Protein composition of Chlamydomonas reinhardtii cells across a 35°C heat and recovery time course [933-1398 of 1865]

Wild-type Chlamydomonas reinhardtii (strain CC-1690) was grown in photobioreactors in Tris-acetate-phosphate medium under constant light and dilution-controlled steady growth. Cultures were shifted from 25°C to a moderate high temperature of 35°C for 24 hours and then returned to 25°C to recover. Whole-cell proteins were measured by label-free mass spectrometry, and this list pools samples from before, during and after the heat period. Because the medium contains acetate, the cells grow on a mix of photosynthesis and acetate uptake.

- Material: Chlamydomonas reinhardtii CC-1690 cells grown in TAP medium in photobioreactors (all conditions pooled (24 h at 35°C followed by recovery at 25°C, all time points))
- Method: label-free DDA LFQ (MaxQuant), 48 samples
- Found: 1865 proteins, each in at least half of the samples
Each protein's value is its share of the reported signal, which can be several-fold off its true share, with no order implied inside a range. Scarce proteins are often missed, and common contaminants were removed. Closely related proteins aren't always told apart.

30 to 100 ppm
AAP1; AP2A1; APK1; ARG9; ATX1; BIO2; CAG1; CBF5; CBR1; CDJ1; CEP1; CHLG; Uncharacterized protein (CHLRE_01g000850v5); peptidylprolyl isomerase (CHLRE_01g001750v5); C2 domain-containing protein (CHLRE_01g002451v5); BRO1 domain-containing protein (CHLRE_01g004350v5); DJ-1/PfpI domain-containing protein (CHLRE_01g004950v5); Uncharacterized protein (CHLRE_01g007850v5).
Uncharacterized protein (CHLRE_01g012350v5); Uncharacterized protein (CHLRE_01g014000v5); Glutaredoxin-dependent peroxiredoxin (CHLRE_01g014350v5); Probable bifunctional methylthioribulose-1-phosphate dehydratase/enolase-phosphatase E1 (CHLRE_01g016528v5); riboflavin kinase (CHLRE_01g025250v5); Cytochrome P450 (CHLRE_01g027550v5); PPM-type phosphatase domain-containing protein (CHLRE_01g030200v5); Uncharacterized protein (CHLRE_01g032750v5); Proline dehydrogenase (CHLRE_01g036850v5); ER membrane protein complex subunit 1 (CHLRE_01g042550v5); Uncharacterized protein (CHLRE_01g043450v5); SMP-LTD domain-containing protein (CHLRE_01g044600v5); tRNA-binding domain-containing protein (CHLRE_01g046652v5); peptidylprolyl isomerase (CHLRE_01g047700v5); TNase-like domain-containing protein (CHLRE_01g048150v5); 4a-hydroxytetrahydrobiopterin dehydratase (CHLRE_01g049000v5); Serine/threonine-protein phosphatase (CHLRE_01g050850v5); Serine/threonine-protein phosphatase 2A 55 kDa regulatory subunit B (CHLRE_01g055420v5).
Elongin-C (CHLRE_01g061442v5); Threonine dehydratase (CHLRE_02g073200v5); glutaredoxin-dependent peroxiredoxin (CHLRE_02g080900v5); Uncharacterized protein (CHLRE_02g082750v5); Obg-like ATPase 1 (CHLRE_02g083600v5); Uncharacterized protein (CHLRE_02g086600v5); ATP citrate synthase (CHLRE_02g088600v5); Cytochrome P450, CYP51 superfamily (CHLRE_02g092350v5); Thioredoxin domain-containing protein (CHLRE_02g094100v5); Pherophorin domain-containing protein (CHLRE_02g094450v5); Uncharacterized protein (CHLRE_02g095146v5); Importin N-terminal domain-containing protein (CHLRE_02g097250v5); Transcriptional regulatory protein (CHLRE_02g097550v5); Mitochondrial NADH:ubiquinone oxidoreductase 19 kDa subunit (CHLRE_02g100200v5); Uncharacterized protein (CHLRE_02g103550v5); Large ribosomal subunit protein bL17c (CHLRE_02g108850v5); C2 domain-containing protein (CHLRE_02g110350v5); EF-hand domain-containing protein (CHLRE_02g111700v5).
Uncharacterized protein (CHLRE_02g114450v5); Selenoprotein H (CHLRE_02g120301v5); Uncharacterized protein (CHLRE_02g141100v5); Nicotinate-nucleotide pyrophosphorylase [carboxylating] (CHLRE_02g141200v5); Uncharacterized protein (CHLRE_02g142126v5); Cytochrome P450, CYP97 superfamily (CHLRE_02g142266v5); Thioredoxin domain-containing protein (CHLRE_02g142351v5); Uncharacterized protein (CHLRE_02g143550v5); Uncharacterized protein (CHLRE_02g143650v5); cysteine desulfurase (CHLRE_02g146250v5); Aminotransferase class I/classII large domain-containing protein (CHLRE_02g147302v5); tyrosine--tRNA ligase (CHLRE_03g145727v5); tRNA-binding domain-containing protein (CHLRE_03g145967v5); SPOC domain-containing protein (CHLRE_03g155850v5); S-formylglutathione hydrolase (CHLRE_03g158800v5); Uncharacterized protein (CHLRE_03g164700v5); Translation factor GUF1 homolog, chloroplastic (CHLRE_03g165000v5); glutaminase (CHLRE_03g167051v5).
Phosphoglycolate phosphatase (CHLRE_03g168700v5); cysteine--tRNA ligase (CHLRE_03g169850v5); CR008 protein (CHLRE_03g169900v5); Uncharacterized protein (CHLRE_03g171100v5); Translocon Sec61/SecY plug domain-containing protein (CHLRE_03g171350v5); Cysteine synthase (CHLRE_03g172850v5); Uncharacterized protein (CHLRE_03g176100v5); HVA22-like protein (CHLRE_03g177500v5); NADH:ubiquinone oxidoreductase 13 kD-like subunit (CHLRE_03g178250v5); Uncharacterized protein (CHLRE_03g179800v5); SAM-dependent MTase RsmB/NOP-type domain-containing protein (CHLRE_03g179860v5); Long-chain-fatty-acid--CoA ligase (CHLRE_03g182050v5); RNA helicase (CHLRE_03g182950v5); Uncharacterized protein (CHLRE_03g183400v5); DUF1995 domain-containing protein (CHLRE_03g184550v5); Inositol hexakisphosphate and diphosphoinositol-pentakisphosphate kinase (CHLRE_03g185500v5); Lipoyl-binding domain-containing protein (CHLRE_03g185600v5); Plastid lipid-associated protein/fibrillin conserved domain-containing protein (CHLRE_03g189300v5).
Kelch repeat protein (CHLRE_03g192350v5); Ferredoxin-thioredoxin reductase catalytic chain, chloroplastic (CHLRE_03g193950v5); PsbP C-terminal domain-containing protein (CHLRE_03g198950v5); Uncharacterized protein (CHLRE_03g199759v5); Serine/threonine-protein phosphatase (CHLRE_03g199983v5); AAA+ ATPase domain-containing protein (CHLRE_03g201100v5); Phosphoribosylaminoimidazole-succinocarboxamide synthase, chloroplastic (CHLRE_03g202113v5); polyribonucleotide nucleotidyltransferase (CHLRE_04g214501v5); Uncharacterized protein (CHLRE_04g218100v5); RCK N-terminal domain-containing protein (CHLRE_04g220200v5); V-type proton ATPase subunit a (CHLRE_04g220350v5); Uncharacterized protein (CHLRE_04g225400v5); Uncharacterized protein (CHLRE_05g230850v5); NADH:ubiquinone reductase (non-electrogenic) (CHLRE_05g232200v5); non-specific serine/threonine protein kinase (CHLRE_05g232750v5); UDP-glucose:glycoprotein glucosyltransferase (CHLRE_05g233303v5); Glucose-6-phosphate 1-epimerase (CHLRE_05g234651v5); CobW C-terminal domain-containing protein (CHLRE_05g234652v5).
tryptophan--tRNA ligase (CHLRE_05g238322v5); Pherophorin domain-containing protein (CHLRE_05g238650v5); Uncharacterized protein (CHLRE_05g240800v5); SRP54-type proteins GTP-binding domain-containing protein (CHLRE_05g241450v5); Uncharacterized protein (CHLRE_05g242400v5); Uncharacterized protein (CHLRE_05g242858v5); Thioredoxin domain-containing protein (CHLRE_05g243050v5); NADH:ubiquinone oxidoreductase intermediate-associated protein 30 domain-containing protein (CHLRE_05g244800v5); ArsA/GET3 Anion-transporting ATPase-like domain-containing protein (CHLRE_05g245158v5); Cytoplasmic dynein 2 heavy chain 1 (CHLRE_06g250300v5); Uncharacterized protein (CHLRE_06g251000v5); Protein phosphatase (CHLRE_06g257850v5); Uncharacterized protein (CHLRE_06g259100v5); Methyltransferase domain-containing protein (CHLRE_06g259401v5); Uncharacterized protein (CHLRE_06g259450v5); Uncharacterized protein (CHLRE_06g260950v5); Uncharacterized protein (CHLRE_06g261450v5); GST N-terminal domain-containing protein (CHLRE_06g261500v5).
Ribosome assembly factor mrt4 (CHLRE_06g261700v5); glutathione-disulfide reductase (CHLRE_06g262100v5); Peroxisomal biogenesis factor 11 (CHLRE_06g263300v5); NADH:ubiquinone oxidoreductase 20,9 kD-like subunit (CHLRE_06g267200v5); CBM20 domain-containing protein (CHLRE_06g269650v5); Uncharacterized protein (CHLRE_06g273550v5); ABC transporter domain-containing protein (CHLRE_06g273750v5); NAD(P)-binding domain-containing protein (CHLRE_06g274650v5); Uncharacterized protein (CHLRE_06g278086v5); Uncharacterized protein (CHLRE_06g278167v5); Uncharacterized protein (CHLRE_06g278169v5); Uncharacterized protein (CHLRE_06g278211v5); 3-hydroxyisobutyryl-CoA hydrolase (CHLRE_06g278215v5); Uncharacterized protein (CHLRE_06g278225v5); Methyltransferase type 11 domain-containing protein (CHLRE_06g278236v5); Carboxypeptidase (CHLRE_06g279400v5); VHS domain-containing protein (CHLRE_06g292000v5); Serine/threonine-protein phosphatase (CHLRE_06g292550v5).
Lysine--tRNA ligase (CHLRE_06g296250v5); Uncharacterized protein (CHLRE_06g296500v5); Uncharacterized protein (CHLRE_06g302700v5); Proteasome endopeptidase complex (CHLRE_06g304300v5); RNA helicase (CHLRE_06g306850v5); Uncharacterized protein (CHLRE_06g308450v5); Uncharacterized protein (CHLRE_06g308850v5); Reticulon-like protein (CHLRE_06g308950v5); Calcium/calmodulin-dependent protein kinase II association-domain domain-containing protein (CHLRE_07g327350v5); dolichyl-diphosphooligosaccharide--protein glycotransferase (CHLRE_07g330100v5); Pherophorin domain-containing protein (CHLRE_07g330750v5); Methyl-accepting transducer domain-containing protein (CHLRE_07g334900v5); Elongation factor Tu, chloroplastic (CHLRE_07g335200v5); Uncharacterized protein (CHLRE_07g339050v5); Uncharacterized protein (CHLRE_07g341550v5); Phosphodiesterase (CHLRE_07g342350v5); Uncharacterized protein (CHLRE_07g343101v5); EF-hand domain-containing protein (CHLRE_07g347050v5).
Uncharacterized protein (CHLRE_07g347150v5); valine--tRNA ligase (CHLRE_07g350500v5); AAA+ ATPase domain-containing protein (CHLRE_07g352350v5); RRM domain-containing protein (CHLRE_07g352650v5); Centriole proteome protein (CHLRE_07g356400v5); YdbS-like PH domain-containing protein (CHLRE_08g358540v5); Uncharacterized protein (CHLRE_08g361850v5); PsbP C-terminal domain-containing protein (CHLRE_08g362900v5); Uncharacterized protein (CHLRE_08g364100v5); PPM-type phosphatase domain-containing protein (CHLRE_08g365632v5); Alanine--tRNA ligase (CHLRE_08g368900v5); 3-dehydroquinate synthase, chloroplastic (CHLRE_08g368950v5); Glucosamine/galactosamine-6-phosphate isomerase domain-containing protein (CHLRE_08g370650v5); Uncharacterized protein (CHLRE_08g372000v5); Proteasome subunit alpha type (CHLRE_08g373250v5); EF-hand domain-containing protein (CHLRE_08g375200v5); DFDF domain-containing protein (CHLRE_08g378000v5); Glucose-6-phosphate 1-dehydrogenase (CHLRE_08g378150v5).
Uncharacterized protein (CHLRE_08g378550v5); ribose-phosphate diphosphokinase (CHLRE_08g378850v5); Succinate-semialdehyde dehydrogenase, mitochondrial (CHLRE_08g381702v5); RNA-editing substrate-binding complex 6 protein domain-containing protein (CHLRE_09g386200v5); histone deacetylase (CHLRE_09g387393v5); Uncharacterized protein (CHLRE_09g390763v5); Uncharacterized protein (CHLRE_09g392692v5); SET domain-containing protein (CHLRE_09g393728v5); Guanylate kinase 1 (CHLRE_09g394102v5); Sas10 C-terminal domain-containing protein (CHLRE_09g394399v5); LrgB-like protein (CHLRE_09g394850v5); Cilia- and flagella-associated protein 36 (CHLRE_09g395250v5); Uncharacterized protein (CHLRE_09g395350v5); Pherophorin domain-containing protein (CHLRE_09g396100v5); glutathione-disulfide reductase (CHLRE_09g396252v5); Fatty acid desaturase domain-containing protein (CHLRE_09g397250v5); Uncharacterized protein (CHLRE_09g400050v5); FAD-binding FR-type domain-containing protein (CHLRE_09g401515v5).
26S proteasome regulatory subunit 6B homolog (CHLRE_09g402450v5); Armadillo-like repeats domain-containing protein (CHLRE_09g402950v5); HNH nuclease domain-containing protein (CHLRE_09g403900v5); CBS domain-containing protein (CHLRE_09g405800v5); proline--tRNA ligase (CHLRE_09g406200v5); Uncharacterized protein (CHLRE_09g406600v5); Thiaminase-2/PQQC domain-containing protein (CHLRE_09g407600v5); DNA/RNA-binding protein Alba-like domain-containing protein (CHLRE_09g409500v5); Sodium/potassium exporting P-type ATPase 1 (CHLRE_09g410050v5); Uncharacterized protein (CHLRE_09g410250v5); protein-serine/threonine phosphatase (CHLRE_09g410600v5); Uncharacterized protein (CHLRE_09g411200v5); RuvB-like helicase (CHLRE_09g414050v5); Uncharacterized protein (CHLRE_09g416800v5); Proteasome subunit alpha type (CHLRE_10g418100v5); Kinesin motor domain-containing protein (CHLRE_10g418950v5); SAM domain-containing protein (CHLRE_10g419950v5); Uncharacterized protein (CHLRE_10g421300v5).
Peptidase S9 prolyl oligopeptidase catalytic domain-containing protein (CHLRE_10g423300v5); YbaK/aminoacyl-tRNA synthetase-associated domain-containing protein (CHLRE_10g425950v5); Uncharacterized protein (CHLRE_10g430000v5); glycine--tRNA ligase (CHLRE_10g433000v5); shikimate kinase (CHLRE_10g436350v5); Survival protein SurE-like phosphatase/nucleotidase domain-containing protein (CHLRE_10g436500v5); HTH La-type RNA-binding domain-containing protein (CHLRE_10g441200v5); Uncharacterized protein (CHLRE_10g444800v5); Uncharacterized protein (CHLRE_10g452350v5); GST N-terminal domain-containing protein (CHLRE_10g456750v5); Protein kinase domain-containing protein (CHLRE_10g457700v5); CR084 protein (CHLRE_10g458550v5); Uncharacterized protein (CHLRE_10g461000v5); Vesicle-fusing ATPase (CHLRE_10g461250v5); EF-hand domain-containing protein (CHLRE_10g466650v5); Acyl-coenzyme A oxidase (CHLRE_11g467350v5); Uncharacterized protein (CHLRE_11g467400v5); Uncharacterized protein (CHLRE_11g467535v5).
Dihydroorotase, mitochondrial (CHLRE_11g467550v5); Uncharacterized protein (CHLRE_11g467640v5); NADH dehydrogenase [ubiquinone] 1 beta subcomplex subunit 9 (CHLRE_11g467668v5); NADH dehydrogenase [ubiquinone] 1 alpha subcomplex subunit 12 (CHLRE_11g467767v5); Uncharacterized protein (CHLRE_11g467769v5); Uncharacterized protein (CHLRE_11g467773v5); uracil phosphoribosyltransferase (CHLRE_11g467778v5); Uncharacterized protein (CHLRE_11g469150v5); Uncharacterized protein (CHLRE_11g476351v5); signal-recognition-particle GTPase (CHLRE_11g479750v5); Uncharacterized protein (CHLRE_11g482600v5); Protein kinase domain-containing protein (CHLRE_12g483650v5); Uncharacterized protein (CHLRE_12g483850v5); ornithine carbamoyltransferase (CHLRE_12g489700v5); Cilia- and flagella-associated protein 52 (CHLRE_12g489750v5); Uncharacterized protein (CHLRE_12g492350v5); cGMP-dependent protein kinase (CHLRE_12g493250v5); Uncharacterized protein (CHLRE_12g494100v5).
Transmembrane 9 superfamily member (CHLRE_12g494350v5); NADH:ubiquinone oxidoreductase subunit 8 (CHLRE_12g496750v5); Uncharacterized protein (CHLRE_12g497350v5); NAD-dependent epimerase/dehydratase domain-containing protein (CHLRE_12g497700v5); Uncharacterized protein (CHLRE_12g497850v5); 2-C-methyl-D-erythritol 2,4-cyclodiphosphate synthase (CHLRE_12g503550v5); ARID domain-containing protein (CHLRE_12g508050v5); Chromatin-remodelling complex ATPase ISWI2 (CHLRE_12g508150v5); USP domain-containing protein (CHLRE_12g508250v5); Peptidase M20 dimerisation domain-containing protein (CHLRE_12g508500v5); Lipoxygenase (CHLRE_12g512300v5); Chalcone-flavonone isomerase family protein (CHLRE_12g517100v5); Uncharacterized protein (CHLRE_12g517400v5); Uncharacterized protein (CHLRE_12g519300v5); Mur ligase central domain-containing protein (CHLRE_12g519900v5); Tryptophan--tRNA ligase, cytoplasmic (CHLRE_12g522350v5); Histone-binding protein RBBP4-like N-terminal domain-containing protein (CHLRE_12g523200v5); Dolichyl-diphosphooligosaccharide--protein glycosyltransferase subunit 1 (CHLRE_12g523300v5).
Uncharacterized protein (CHLRE_12g527550v5); Uncharacterized protein (CHLRE_12g532100v5); CP-type G domain-containing protein (CHLRE_12g533050v5); 3-hydroxybutyryl-CoA dehydrogenase (CHLRE_12g534350v5); peptidylprolyl isomerase (CHLRE_12g534700v5); Uncharacterized protein (CHLRE_12g537641v5); RNA helicase (CHLRE_12g539100v5); FACT complex subunit (CHLRE_12g540076v5); RRM domain-containing protein (CHLRE_12g544050v5); Cytochrome b561 domain-containing protein (CHLRE_12g546500v5); BP28 C-terminal domain-containing protein (CHLRE_12g548000v5); non-specific serine/threonine protein kinase (CHLRE_12g549750v5); Uncharacterized protein (CHLRE_12g549852v5); Uncharacterized protein (CHLRE_12g551900v5); Uncharacterized protein (CHLRE_12g553678v5); NADH:ubiquinone oxidoreductase B14 subunit (CHLRE_12g555250v5); Uncharacterized protein (CHLRE_12g558600v5); Amine oxidase domain-containing protein (CHLRE_12g560900v5).
Selenide, water dikinase (CHLRE_13g562501v5); Small nuclear ribonucleoprotein G (CHLRE_13g566050v5); RRM domain-containing protein (CHLRE_13g566700v5); Uncharacterized protein (CHLRE_13g567450v5); Serine/threonine protein phosphatase 2A regulatory subunit (CHLRE_13g567800v5); H/ACA ribonucleoprotein complex subunit (CHLRE_13g567850v5); ABC1 atypical kinase-like domain-containing protein (CHLRE_13g570350v5); Calcium-dependent protein kinase (CHLRE_13g571700v5); Chromatin target of PRMT1 protein C-terminal domain-containing protein (CHLRE_13g577900v5); leucine--tRNA ligase (CHLRE_13g578451v5); Ubiquitin-like modifier-activating enzyme 5 (CHLRE_13g582350v5); ATP-grasp domain-containing protein (CHLRE_13g582800v5); Uncharacterized protein (CHLRE_13g584850v5); VHS domain-containing protein (CHLRE_13g585100v5); Uncharacterized protein (CHLRE_13g588700v5); DUF1421 domain-containing protein (CHLRE_13g590650v5); Uncharacterized protein (CHLRE_13g602450v5); Mitogen-activated protein kinase (CHLRE_13g607300v5).
NAD(P)-binding domain-containing protein (CHLRE_13g608000v5); Pherophorin domain-containing protein (CHLRE_14g612633v5); Uncharacterized protein (CHLRE_14g612800v5); Dolichyl-diphosphooligosaccharide--protein glycosyltransferase 48 kDa subunit (CHLRE_14g614100v5); Uncharacterized protein (CHLRE_14g617450v5); Proteasome subunit alpha type-3 (CHLRE_14g619550v5); UTP-monosaccharide-1-phosphate uridylyltransferase (CHLRE_14g621751v5); 4-hydroxy-tetrahydrodipicolinate reductase (CHLRE_14g627850v5); THUMP domain-containing protein (CHLRE_14g629550v5); NADP-dependent oxidoreductase domain-containing protein (CHLRE_14g630400v5); PCI domain-containing protein (CHLRE_14g632775v5); SCP2 domain-containing protein (CHLRE_14g633550v5); TPM domain-containing protein (CHLRE_15g636050v5); ABC transporter domain-containing protein (CHLRE_15g637761v5); UspA domain-containing protein (CHLRE_15g638400v5); Mitochondrial proton/calcium exchanger protein (CHLRE_15g639150v5); prolycopene isomerase (CHLRE_16g651923v5); KOW domain-containing protein (CHLRE_16g652550v5).
UDP-3-O-acyl-N-acetylglucosamine deacetylase (CHLRE_16g653350v5); Uncharacterized protein (CHLRE_16g655150v5); Calcium/calmodulin-dependent protein kinase II association-domain domain-containing protein (CHLRE_16g661750v5); Uncharacterized protein (CHLRE_16g662600v5); NADH dehydrogenase [ubiquinone] 1 alpha subcomplex subunit 13 (CHLRE_16g664600v5); Gliding motility related CaM kinase (CHLRE_16g665364v5); Small nuclear ribonucleoprotein Sm D1 (CHLRE_16g665400v5); non-specific serine/threonine protein kinase (CHLRE_16g665600v5); GIY-YIG domain-containing protein (CHLRE_16g671950v5); HMG box domain-containing protein (CHLRE_16g672300v5); Methylthioribose-1-phosphate isomerase (CHLRE_16g673550v5); Uncharacterized protein (CHLRE_16g674300v5); Pirin-like protein (CHLRE_16g674964v5); Transmembrane 9 superfamily member (CHLRE_16g675958v5); NADH:ubiquinone oxidoreductase B8 subunit (CHLRE_16g679500v5); U2A'/phosphoprotein 32 family A C-terminal domain-containing protein (CHLRE_16g679600v5); Uridine kinase (CHLRE_16g681850v5); Uncharacterized protein (CHLRE_16g682800v5).
HotDog ACOT-type domain-containing protein (CHLRE_16g683350v5); Methionine synthase reductase (CHLRE_16g683550v5); Fanciful K+ uptake-b family transporter (CHLRE_16g684300v5); Uncharacterized protein (CHLRE_16g685400v5); Importin N-terminal domain-containing protein (CHLRE_16g685901v5); Uncharacterized protein (CHLRE_16g687300v5); Uncharacterized protein (CHLRE_16g688050v5); isoleucine--tRNA ligase (CHLRE_16g689871v5); Uncharacterized protein (CHLRE_16g691450v5); Hydroxyproline-rich cell wall protein (CHLRE_16g693600v5); Acyl-CoA oxidase (CHLRE_16g695100v5); HVA22-like protein (CHLRE_17g696850v5); Uncharacterized protein (CHLRE_17g698450v5); 3-dehydrosphinganine reductase (CHLRE_17g702750v5); Pherophorin domain-containing protein (CHLRE_17g705500v5); PUA domain-containing protein (CHLRE_17g705850v5); Uncharacterized protein (CHLRE_17g706600v5); Isochorismatase-like domain-containing protein (CHLRE_17g706800v5).
Arf-GAP domain-containing protein (CHLRE_17g715350v5); Lupus La protein (CHLRE_17g724200v5); Glucosidase 2 subunit beta (CHLRE_17g725350v5); RNA helicase (CHLRE_17g727700v5); RRM domain-containing protein (CHLRE_17g729150v5); AIG1-type G domain-containing protein (CHLRE_17g734300v5); Elongation factor Tu, chloroplastic (CHLRE_17g737250v5); Regulator of chromosome condensation (CHLRE_17g742200v5); glutathione transferase (CHLRE_17g742450v5); Carboxypeptidase (CHLRE_17g746597v5); phosphoribosylamine--glycine ligase (CHLRE_18g749497v5); Proteasome subunit beta (CHLRE_26g756797v5); Sucrose phosphatase-like domain-containing protein (CHLRE_36g759647v5); CLPR4; ATP-dependent Clp protease ATP-binding subunit CLPT4, chloroplastic (CLPT4); COPE1; CRB1; Cre-1.g2716958.t1.p1.
Cre-1.g2716966.t1.p1; Cre-1.g2716986.t1.p1; Cre-1.g2717004.t1.p1; Cre-1.g2717008.t1.p1; Cre-2.g801495.t1.p1; Cre06.g252000.t1.2; Cre08.g364650.t1.1; Cre10.g430150.t1.2; CUL3; DLA3; DPS1; DRP2; EIF2B; EIF5; ERF1; FAS2; FBA2; FDH2.
GAL1; GAP4; GAT1; GGH2; GLE1; GRX1; GRX2; GSH1; GSH2; HAD1; HEM2; HIS7; HON2; HXK1; IDH1; ISA3; KAS2; MAPK6.
MCP1; MIA40; MIP1; MME1; MRP2; MSRA4; NHP2; NUD1; ODA2; OHP1; OMT2; PAT1; PDC3; PFD1; PFD2; PFD3; PFD5; PFK2.
PHC1; PIK1; PIN4; PKS3; Phosphoenolpyruvate carboxylase 1 (Ppc1); PPS1; Protein arginine N-methyltransferase 1 (PRMT1); PRO1; PRP19; PRP39; PYR4; RFS1; RPN12; RPN2; RPN9; RPS30; RPT1; RPT2.
RPT6; SEC1; SEC13; SEC61B; SPL1; SRP72; Microtubule nucleation factor SSNA1 (SSNA1); SSS1; TAT2; THT1; TIC22; TIM44; TPS1; UGD1; VPS35; GTP-binding protein YPTC5 (YPTC5).